Macaca mulatta GRHPR Glyoxylate reductase/hydroxypyruvate reductase [H9G201]

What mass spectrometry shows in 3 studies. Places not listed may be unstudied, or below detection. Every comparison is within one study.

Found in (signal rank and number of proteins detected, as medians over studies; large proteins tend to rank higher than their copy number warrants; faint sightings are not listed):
• liver; no. 240 of 4900 (1 study)
• kidney; no. 460 of 5900 (1 study)
• aortic arch; no. 1100 of 4800 (1 study)
• hippocampus; no. 1200 of 5800 (1 study)
• skeletal muscle; no. 750 of 2000 (1 study)
• adrenal gland; no. 1400 of 7100 (1 study)
• hypothalamus; no. 1300 of 6100 (1 study)
• femoral artery; no. 1100 of 3500 (1 study)
• seminal plasma; no. 750 of 1600 (1 study)
• frontal pole; no. 1400 of 6000 (1 study)
• superior temporal gyrus; no. 1500 of 6000 (1 study)
• fallopian tube; no. 1600 of 6400 (1 study)
• supramarginal gyrus; no. 1600 of 6200 (1 study)
• cecum; no. 1700 of 6500 (1 study)
• femoral vein; no. 1200 of 3300 (1 study)
• thyroid gland; no. 1500 of 5000 (1 study)
• carotid artery; no. 1400 of 4500 (1 study)
• dorsolateral prefrontal cortex; no. 740 of 1100 (1 study)
• spleen; no. 2000 of 6400 (1 study)
• uterus; no. 1800 of 4800 (1 study)
• stomach; no. 2100 of 6600 (1 study)
• pancreas; no. 2000 of 5300 (1 study)
• skin of back; no. 2200 of 5300 (1 study)
• duodenum; no. 2300 of 5900 (1 study)
• ovary; no. 2100 of 4400 (1 study)
• lung; no. 2500 of 6200 (1 study)
• thymus; no. 2700 of 6800 (1 study)